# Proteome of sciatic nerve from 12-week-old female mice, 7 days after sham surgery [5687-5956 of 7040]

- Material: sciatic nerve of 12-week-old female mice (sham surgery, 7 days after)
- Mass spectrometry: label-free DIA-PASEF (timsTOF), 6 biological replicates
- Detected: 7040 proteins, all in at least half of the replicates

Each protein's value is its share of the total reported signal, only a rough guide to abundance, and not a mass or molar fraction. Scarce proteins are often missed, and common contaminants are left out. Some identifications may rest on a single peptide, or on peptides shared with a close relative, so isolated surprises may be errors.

Ubqln4 (Ubiquilin-4): 9 ppm; Acss3 (Acyl-CoA synthetase short-chain family member 3, mitochondrial): 9 ppm; Prkd2 (Serine/threonine-protein kinase D2): 9 ppm; Ints7 (Integrator complex subunit 7): 9 ppm; Mdk (Midkine): 9 ppm; Klf13 (Krueppel-like factor 13): 9 ppm; Fgfr1op2 (FGFR1 oncogene partner 2 homolog): 9 ppm; Adal: 9 ppm; Ube2a (Ubiquitin-conjugating enzyme E2 A): 9 ppm; Crnkl1 (Crooked neck-like protein 1): 9 ppm; Chchd2 (Coiled-coil-helix-coiled-coil-helix domain-containing protein 2): 9 ppm; Npr3 (Atrial natriuretic peptide receptor 3): 9 ppm; Nkain2 (Sodium/potassium-transporting ATPase subunit beta-1-interacting protein 2): 8.9 ppm; Nptx1 (Neuronal pentraxin-1): 8.9 ppm; Fxyd3 (FXYD domain-containing ion transport regulator 3): 8.9 ppm; Map3k20 (Mitogen-activated protein kinase kinase kinase 20): 8.9 ppm; GOLGA7B (Golgin subfamily A member 7B): 8.9 ppm; Mgrn1 (E3 ubiquitin-protein ligase MGRN1): 8.9 ppm; Ophn1 (Oligophrenin-1): 8.9 ppm; Adgrf5 (Adhesion G protein-coupled receptor F5): 8.9 ppm; Slc28a1/Slc28a2 (Sodium/nucleoside cotransporter 1): 8.9 ppm; Tomm20 (Mitochondrial import receptor subunit TOM20 homolog): 8.9 ppm; Ttyh2 (Protein tweety homolog 2): 8.9 ppm; Gramd4 (GRAM domain-containing protein 4): 8.9 ppm.
Cwf19l1 (CWF19-like protein 1): 8.9 ppm; Pid1 (PTB-containing, cubilin and LRP1-interacting protein): 8.9 ppm; Rars2 (Probable arginine--tRNA ligase, mitochondrial): 8.9 ppm; Ankrd13d (Ankyrin repeat domain-containing protein 13D): 8.9 ppm; Pole3 (DNA polymerase epsilon subunit 3): 8.9 ppm; Cdc40 (Pre-mRNA-processing factor 17): 8.9 ppm; Srp19 (Signal recognition particle 19 kDa protein): 8.9 ppm; Ankzf1 (tRNA endonuclease ANKZF1): 8.8 ppm; Mki67 (Proliferation marker protein Ki-67): 8.8 ppm; Actg1 (Actin, cytoplasmic 2): 8.8 ppm; Stxbp5 (Syntaxin-binding protein 5): 8.8 ppm; Phactr4 (Phosphatase and actin regulator 4): 8.8 ppm; Senp8 (Sentrin-specific protease 8): 8.8 ppm; Vezt (Vezatin): 8.8 ppm; Tsc22d1 (TSC22 domain family protein 1): 8.8 ppm; Ap1g2 (AP-1 complex subunit gamma-like 2): 8.8 ppm; Pelp1 (Proline-, glutamic acid- and leucine-rich protein 1): 8.8 ppm; Cdkn2c (Cyclin-dependent kinase 4 inhibitor C): 8.8 ppm; Ddx31 (ATP-dependent DNA helicase DDX31): 8.8 ppm; Pogz (Pogo transposable element with ZNF domain): 8.8 ppm; Foxk1 (Forkhead box protein K1): 8.8 ppm; Pik3cb (Phosphatidylinositol 4,5-bisphosphate 3-kinase catalytic subunit beta isoform): 8.8 ppm; Srek1 (Splicing regulatory glutamine/lysine-rich protein 1): 8.8 ppm; Cys1 (Cystin-1): 8.8 ppm.
Atp11c (Phospholipid-transporting ATPase 11C): 8.8 ppm; Atp2c1 (Calcium-transporting ATPase type 2C member 1): 8.8 ppm; Epb41l5 (Band 4.1-like protein 5): 8.7 ppm; Ace2 (Angiotensin-converting enzyme 2): 8.7 ppm; Timm8a1/Timm8a2 (Mitochondrial import inner membrane translocase subunit Tim8 A): 8.7 ppm; Psmg2 (Proteasome assembly chaperone 2): 8.7 ppm; Helb (DNA helicase B): 8.7 ppm; Trmt1 (tRNA (guanine(26)-N(2))-dimethyltransferase): 8.7 ppm; Pih1d1 (PIH1 domain-containing protein 1): 8.7 ppm; Tdrp (Testis development-related protein): 8.7 ppm; Mmaa (Methylmalonic aciduria type A homolog, mitochondrial): 8.7 ppm; Castor2 (Cytosolic arginine sensor for mTORC1 subunit 2): 8.7 ppm; Scaf4/Scaf8 (SR-related and CTD-associated factor 4): 8.7 ppm; Cux1: 8.7 ppm; Ntn1 (Netrin-1): 8.7 ppm; Snx14 (Sorting nexin-14): 8.7 ppm; Ext2 (Exostosin-2): 8.7 ppm; Bloc1s1 (Biogenesis of lysosome-related organelles complex 1 subunit 1): 8.7 ppm; Smarcal1 (SWI/SNF-related matrix-associated actin-dependent regulator of chromatin subfamily A-like protein 1): 8.7 ppm; Fn3k (Fructosamine-3-kinase): 8.7 ppm; Gba2 (Non-lysosomal glucosylceramidase): 8.7 ppm; Rmnd1 (Required for meiotic nuclear division protein 1 homolog): 8.7 ppm; Man2a2 (Alpha-mannosidase 2x): 8.7 ppm; Csnk1g3 (Casein kinase I isoform gamma-3): 8.6 ppm.
Rprd2 (Regulation of nuclear pre-mRNA domain-containing protein 2): 8.6 ppm; Snip1 (Smad nuclear-interacting protein 1): 8.6 ppm; Top3a/Top3b (DNA topoisomerase 3-alpha): 8.6 ppm; Ddx56 (Probable ATP-dependent RNA helicase DDX56): 8.6 ppm; Parg (Poly(ADP-ribose) glycohydrolase): 8.6 ppm; Anapc10 (Anaphase-promoting complex subunit 10): 8.6 ppm; Ifnar2 (Interferon alpha/beta receptor 2): 8.6 ppm; Sned1 (Sushi, nidogen and EGF-like domain-containing protein 1): 8.6 ppm; Ccdc80 (Coiled-coil domain-containing protein 80): 8.6 ppm; Rnf181 (E3 ubiquitin-protein ligase RNF181): 8.6 ppm; Ctc1 (CST complex subunit CTC1): 8.6 ppm; Galnt7 (N-acetylgalactosaminyltransferase 7): 8.5 ppm; Clgn (Calmegin): 8.5 ppm; Trim21 (E3 ubiquitin-protein ligase TRIM21): 8.5 ppm; Kif1c (Kinesin-like protein KIF1C): 8.5 ppm; Mrps28 (Small ribosomal subunit protein bS1m): 8.5 ppm; Tle5 (TLE family member 5): 8.5 ppm; Utp20 (Small subunit processome component 20 homolog): 8.5 ppm; Rbm42 (RNA-binding protein 42): 8.5 ppm; R3hcc1l (Coiled-coil domain-containing protein R3HCC1L): 8.5 ppm; Nab1 (NGFI-A-binding protein 1): 8.5 ppm; Ldhd (Probable D-lactate dehydrogenase, mitochondrial): 8.5 ppm; Syt1 (Synaptotagmin-1): 8.5 ppm; Usp40 (Ubiquitin carboxyl-terminal hydrolase 40): 8.5 ppm.
Nsa2 (Ribosome biogenesis protein NSA2 homolog): 8.5 ppm; Bloc1s3 (Biogenesis of lysosome-related organelles complex 1 subunit 3): 8.5 ppm; Otulinl (Inactive ubiquitin thioesterase OTULINL): 8.5 ppm; Atg9a (Autophagy-related protein 9A): 8.5 ppm; Prnd (Prion-like protein doppel): 8.5 ppm; Ubtd1/Ubtd2 (Ubiquitin domain-containing protein 1): 8.5 ppm; Csnk1e (Casein kinase I isoform epsilon): 8.4 ppm; Casp9 (Caspase-9): 8.4 ppm; Clec12a (C-type lectin domain family 12 member A): 8.4 ppm; Kctd21 (BTB/POZ domain-containing protein KCTD21): 8.4 ppm; Chd8 (Chromodomain-helicase-DNA-binding protein 8): 8.4 ppm; Retreg2 (Reticulophagy regulator 2): 8.4 ppm; Fblim1 (Filamin-binding LIM protein 1): 8.4 ppm; Abhd15 (Protein ABHD15): 8.4 ppm; Tpst1 (Protein-tyrosine sulfotransferase 1): 8.4 ppm; Lrrc15 (Leucine-rich repeat-containing protein 15): 8.4 ppm; Erbb2 (Receptor tyrosine-protein kinase erbB-2): 8.4 ppm; Ythdc1 (YTH domain-containing protein 1): 8.4 ppm; Cpxm2 (Inactive carboxypeptidase-like protein X2): 8.4 ppm; Clcn3 (H(+)/Cl(-) exchange transporter 3): 8.4 ppm; Keap1 (Kelch-like ECH-associated protein 1): 8.4 ppm; Gfm2 (Ribosome-releasing factor 2, mitochondrial): 8.4 ppm; Med1 (Mediator of RNA polymerase II transcription subunit 1): 8.4 ppm; Npr2 (Atrial natriuretic peptide receptor 2): 8.4 ppm.
Uck1/Uck2 (Uridine-cytidine kinase 1): 8.4 ppm; Themis2 (Protein THEMIS2): 8.4 ppm; Pex13 (Peroxisomal membrane protein PEX13): 8.4 ppm; Lrrc8d (Volume-regulated anion channel subunit LRRC8D): 8.3 ppm; Tfcp2 (Alpha-globin transcription factor CP2): 8.3 ppm; Prkd1/Prkd3 (Serine/threonine-protein kinase D1): 8.3 ppm; Mrpl49 (Large ribosomal subunit protein mL49): 8.3 ppm; Mlf2 (Myeloid leukemia factor 2): 8.3 ppm; Mak16 (Protein MAK16 homolog): 8.3 ppm; Mrpl55 (Large ribosomal subunit protein mL55): 8.3 ppm; Ppfibp2 (Liprin-beta-2): 8.3 ppm; Akr1c13 (Aldo-keto reductase family 1 member C13): 8.3 ppm; Romo1 (Reactive oxygen species modulator 1): 8.3 ppm; Kcmf1 (E3 ubiquitin-protein ligase KCMF1): 8.3 ppm; Bcar3 (Breast cancer anti-estrogen resistance protein 3 homolog): 8.3 ppm; Tmem63c (Osmosensitive cation channel TMEM63C): 8.3 ppm; Synrg (Synergin gamma): 8.3 ppm; Rcor3 (REST corepressor 3): 8.3 ppm; Bicc1 (Protein bicaudal C homolog 1): 8.3 ppm; Usp46 (Ubiquitin carboxyl-terminal hydrolase 46): 8.3 ppm; Lama3 (Laminin subunit alpha-3): 8.3 ppm; Casq1 (Calsequestrin-1): 8.3 ppm; Aftph (Aftiphilin): 8.3 ppm; Qtrt1 (Queuine tRNA-ribosyltransferase catalytic subunit 1): 8.3 ppm.
Gzma (Granzyme A): 8.2 ppm; Pdcd11 (Protein RRP5 homolog): 8.2 ppm; Dnajc16 (DnaJ homolog subfamily C member 16): 8.2 ppm; Bod1l (Biorientation of chromosomes in cell division protein 1-like 1): 8.2 ppm; Ddx27 (Probable ATP-dependent RNA helicase DDX27): 8.2 ppm; Vasn (Vasorin): 8.2 ppm; Bop1 (Ribosome biogenesis protein BOP1): 8.2 ppm; Cep97 (Centrosomal protein of 97 kDa): 8.2 ppm; Cacnb1/Cacnb2/Cacnb3/… (Voltage-dependent L-type calcium channel subunit beta-1): 8.2 ppm; Hsbp1 (Heat shock factor-binding protein 1): 8.2 ppm; Strada (STE20-related kinase adapter protein alpha): 8.2 ppm; Neo1 (Neogenin): 8.2 ppm; Upf2 (Regulator of nonsense transcripts 2): 8.2 ppm; Mical2 ([F-actin]-monooxygenase MICAL2): 8.2 ppm; Usp11/Usp4 (Ubiquitin carboxyl-terminal hydrolase 11): 8.2 ppm; Zdhhc3 (Palmitoyltransferase ZDHHC3): 8.2 ppm; Pikfyve (1-phosphatidylinositol 3-phosphate 5-kinase): 8.2 ppm; Trip4 (Activating signal cointegrator 1): 8.2 ppm; Ror2 (Tyrosine-protein kinase transmembrane receptor ROR2): 8.2 ppm; Gas2l1 (GAS2-like protein 1): 8.2 ppm; Larp4b (La-related protein 4B): 8.1 ppm; Rce1 (CAAX prenyl protease 2): 8.1 ppm; Rnf31 (E3 ubiquitin-protein ligase RNF31): 8.1 ppm; Rrp12 (RRP12-like protein): 8.1 ppm.
Map4k2 (Mitogen-activated protein kinase kinase kinase kinase 2): 8.1 ppm; B9d2 (B9 domain-containing protein 2): 8.1 ppm; Vangl1 (Vang-like protein 1): 8.1 ppm; Ulk3 (Serine/threonine-protein kinase ULK3): 8.1 ppm; Tox3/Tox4 (TOX high mobility group box family member 3): 8.1 ppm; Ppp1r13b (Apoptosis-stimulating of p53 protein 1): 8.1 ppm; Ripor1 (Rho family-interacting cell polarization regulator 1): 8.1 ppm; Ncaph (Condensin complex subunit 2): 8.1 ppm; Zc3h4 (Zinc finger CCCH domain-containing protein 4): 8.1 ppm; Thoc7 (THO complex subunit 7 homolog): 8.1 ppm; Ythdc2 (3'-5' RNA helicase YTHDC2): 8.1 ppm; Alpl (Alkaline phosphatase, tissue-nonspecific isozyme): 8.1 ppm; Phka2 (Phosphorylase b kinase regulatory subunit alpha, liver isoform): 8.1 ppm; Ret (Proto-oncogene tyrosine-protein kinase receptor Ret): 8.1 ppm; Skap2 (Src kinase-associated phosphoprotein 2): 8.1 ppm; Rbbp5 (Retinoblastoma-binding protein 5): 8.1 ppm; Mapk8ip1 (C-Jun-amino-terminal kinase-interacting protein 1): 8 ppm; Fam83f (Protein FAM83F): 8 ppm; Gja1 (Gap junction alpha-1 protein): 8 ppm; Gstm6 (Glutathione S-transferase Mu 6): 8 ppm; Vars2 (Valine--tRNA ligase, mitochondrial): 8 ppm; Abcc4 (ATP-binding cassette sub-family C member 4): 8 ppm; Mnda: 8 ppm; Slc30a1 (Proton-coupled zinc antiporter SLC30A1): 8 ppm.
Itga9 (Integrin alpha-9): 8 ppm; Dhrs11 (Dehydrogenase/reductase SDR family member 11): 8 ppm; S1pr2 (Sphingosine 1-phosphate receptor 2): 8 ppm; Camsap3 (Calmodulin-regulated spectrin-associated protein 3): 8 ppm; Steep1 (STING ER exit protein): 8 ppm; Trmt6 (tRNA (adenine(58)-N(1))-methyltransferase non-catalytic subunit TRM6): 8 ppm; Tmem223 (Transmembrane protein 223): 8 ppm; Mrpl30 (Large ribosomal subunit protein uL30m): 7.9 ppm; Zmym4 (Zinc finger MYM-type protein 4): 7.9 ppm; Cpne4 (Copine-4): 7.9 ppm; Lsg1 (Large subunit GTPase 1 homolog): 7.9 ppm; Qtrt2 (Queuine tRNA-ribosyltransferase accessory subunit 2): 7.9 ppm; Cdc27 (Cell division cycle protein 27 homolog): 7.9 ppm; Slc33a1 (Acetyl-coenzyme A transporter 1): 7.9 ppm; Exd2 (Exonuclease 3'-5' domain-containing protein 2): 7.9 ppm; Tmem209 (Transmembrane protein 209): 7.9 ppm; Cnksr2 (Connector enhancer of kinase suppressor of ras 2): 7.9 ppm; Podxl (Podocalyxin): 7.9 ppm; Krt7 (Keratin, type II cytoskeletal 7): 7.9 ppm; Rcor1 (REST corepressor 1): 7.9 ppm; Ehbp1l1 (EH domain-binding protein 1-like protein 1): 7.9 ppm; Clec1a (C-type lectin domain family 1 member A): 7.9 ppm; Tas2r3 (Taste receptor type 2 member 3): 7.9 ppm; Polr2l (DNA-directed RNA polymerases I, II, and III subunit RPABC5): 7.9 ppm.
Gpihbp1 (Glycosylphosphatidylinositol-anchored high density lipoprotein-binding protein 1): 7.9 ppm; Tanc1 (Protein TANC1): 7.9 ppm; Fzd1 (Frizzled-1): 7.9 ppm; Slc43a2 (Large neutral amino acids transporter small subunit 4): 7.8 ppm; St6galnac1 (Alpha-N-acetylgalactosaminide alpha-2,6-sialyltransferase 1): 7.8 ppm; Glmp (Glycosylated lysosomal membrane protein): 7.8 ppm; Morc3 (MORC family CW-type zinc finger protein 3): 7.8 ppm; Pck1 (Phosphoenolpyruvate carboxykinase, cytosolic [GTP]): 7.8 ppm; Dnajc21 (DnaJ homolog subfamily C member 21): 7.8 ppm; Slc4a2 (Anion exchange protein 2): 7.8 ppm; Fam210a (Protein FAM210A): 7.8 ppm; Brat1 (Integrator complex assembly factor BRAT1): 7.8 ppm; Ephb6 (Ephrin type-B receptor 6): 7.8 ppm; Slc38a10 (Solute carrier family 38 member 10): 7.8 ppm; Gfod2 (Glucose-fructose oxidoreductase domain-containing protein 2): 7.8 ppm; Ablim3 (Actin-binding LIM protein 3): 7.8 ppm; Ddx50 (ATP-dependent RNA helicase DDX50): 7.8 ppm; Prkx (cAMP-dependent protein kinase catalytic subunit PRKX): 7.8 ppm; Exoc6 (Exocyst complex component 6): 7.8 ppm; Tmem38a (Trimeric intracellular cation channel type A): 7.8 ppm; Krt18/Krt19 (Keratin, type I cytoskeletal 18): 7.8 ppm; Fndc8/Tbcd (Fibronectin type III domain-containing protein 8): 7.8 ppm; Hddc3 (Guanosine-3',5'-bis(diphosphate) 3'-pyrophosphohydrolase MESH1): 7.8 ppm; Cdkal1 (Threonylcarbamoyladenosine tRNA methylthiotransferase): 7.8 ppm.
Noc2l (Nucleolar complex protein 2 homolog): 7.8 ppm; Tbc1d20 (TBC1 domain family member 20): 7.8 ppm; Dusp23 (Dual specificity protein phosphatase 23): 7.8 ppm; Smg6 (Telomerase-binding protein EST1A): 7.8 ppm; Vrk3 (Serine/threonine-protein kinase VRK3): 7.8 ppm; Wdsub1 (WD repeat, SAM and U-box domain-containing protein 1): 7.8 ppm; Rnaset2a/Rnaset2b (Ribonuclease T2-A): 7.8 ppm; Cpt1c (Palmitoyl thioesterase CPT1C): 7.8 ppm; Tgfbr1 (TGF-beta receptor type-1): 7.7 ppm; Morf4l2 (Mortality factor 4-like protein 2): 7.7 ppm; Slc25a23 (Mitochondrial adenyl nucleotide antiporter SLC25A23): 7.7 ppm; Wars2 (Tryptophan--tRNA ligase, mitochondrial): 7.7 ppm; Dcaf11 (DDB1- and CUL4-associated factor 11): 7.7 ppm; Sike1 (Suppressor of IKBKE 1): 7.7 ppm; Lmbrd2 (G-protein coupled receptor-associated protein LMBRD2): 7.7 ppm; Ankrd28 (Serine/threonine-protein phosphatase 6 regulatory ankyrin repeat subunit A): 7.7 ppm; Nme7 (Nucleoside diphosphate kinase homolog 7): 7.7 ppm; Ppil2 (RING-type E3 ubiquitin-protein ligase PPIL2): 7.7 ppm; Atp7a (Copper-transporting ATPase 1): 7.7 ppm; Tmem192 (Transmembrane protein 192): 7.7 ppm; Cpxm1 (Probable carboxypeptidase X1): 7.7 ppm; Xiap (E3 ubiquitin-protein ligase XIAP): 7.7 ppm; Stxbp5l (Syntaxin-binding protein 5-like): 7.7 ppm; Trmu (Mitochondrial tRNA-specific 2-thiouridylase 1): 7.7 ppm.
Foxo3 (Forkhead box protein O3): 7.7 ppm; Soga1: 7.7 ppm; Pkp4 (Plakophilin-4): 7.6 ppm; Prpf39 (Pre-mRNA-processing factor 39): 7.6 ppm; Nxt1 (NTF2-related export protein 1): 7.6 ppm; Senp7 (Sentrin-specific protease 7): 7.6 ppm.